## 6-Hydroxycaproic acid

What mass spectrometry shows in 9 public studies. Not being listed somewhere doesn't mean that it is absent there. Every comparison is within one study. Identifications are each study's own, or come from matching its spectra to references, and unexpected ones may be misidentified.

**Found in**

* blood plasma (Homo sapiens)	2 studies
* jejunum lumen (Homo sapiens)	1 study
* intestinal lumen (Homo sapiens)	1 study
* stool (Homo sapiens)	1 study
* hippocampus (Mus musculus)	1 study
* hypothalamus (Mus musculus)	1 study
* medulla (Mus musculus)	1 study
* midbrain (Mus musculus)	1 study
* olfactory bulb (Mus musculus)	1 study
* pons (Mus musculus)	1 study
* thalamus (Mus musculus)	1 study
* basal ganglia (Mus musculus)	1 study
* urine (Rattus norvegicus)	1 study
* flag leaf (Triticum aestivum)	1 study
* stromatolite mat (microbial community)	1 study

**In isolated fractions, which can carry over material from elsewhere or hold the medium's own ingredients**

* cultured cells, culture medium (Eggerthella lenta)	1 study

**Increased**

* blood plasma of untrained adult men in the moderate-intensity exercise arm | 3 h after moderate-intensity exercise vs before exercise | 1.6-fold (n=9)